# Chlamydomonas reinhardtii LAL3 (La-domain RNA-binding protein___(1 of 1) K18757 - la-related protein 1 (LARP1))

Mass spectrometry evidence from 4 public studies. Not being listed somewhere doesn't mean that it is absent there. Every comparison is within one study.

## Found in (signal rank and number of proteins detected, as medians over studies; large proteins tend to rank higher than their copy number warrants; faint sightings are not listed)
cultured cells: #970 of 2900 (4 studies, 860 to 1300)

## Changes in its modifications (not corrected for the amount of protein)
S670 phosphorylation (CHLRE_10g441200v5): Chlamydomonas reinhardtii cells grown photoautotrophically in TP medium (strains CC-124, CC-125 and CC-4375 IFT46::YFP) | high light for 24 h vs normal light | 2.5× higher (n=12)
S817 phosphorylation (CHLRE_10g441200v5): Chlamydomonas reinhardtii cells grown photoautotrophically in TP medium (strains CC-124, CC-125 and CC-4375 IFT46::YFP) | high light for 24 h vs normal light | 2.6× higher (n=12)